== Oryza sativa Os06g0728000, HMG protein ==

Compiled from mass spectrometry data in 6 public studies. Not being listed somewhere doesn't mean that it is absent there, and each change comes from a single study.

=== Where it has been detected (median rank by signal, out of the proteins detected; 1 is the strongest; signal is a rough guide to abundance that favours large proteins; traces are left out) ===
* shoot | no. 510 of 4300 (1 study)
* shoot (Oryza sativa with Rhizoctonia solani) | no. 640 of 4300 (1 study)
* cultured cells | no. 520 of 1900 (1 study)
* leaf | no. 1100 of 7500 (3 studies, 300 to 1400)
* seed | no. 2500 of 6000 (1 study)

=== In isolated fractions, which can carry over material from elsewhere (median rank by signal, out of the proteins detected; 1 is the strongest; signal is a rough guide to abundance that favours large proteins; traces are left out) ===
* shoot, extracellular vesicles | no. 1000 of 3900 (1 study)

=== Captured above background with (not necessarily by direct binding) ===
* pull-down from GPX1-overexpressing line vs wild type [pull-downs from native extracts of 2-week-old rice seedlings]: 4.9-fold (n=3)

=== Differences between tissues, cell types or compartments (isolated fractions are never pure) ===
* seed vs leaf [Oryza sativa]: 2.2-fold lower (n=3)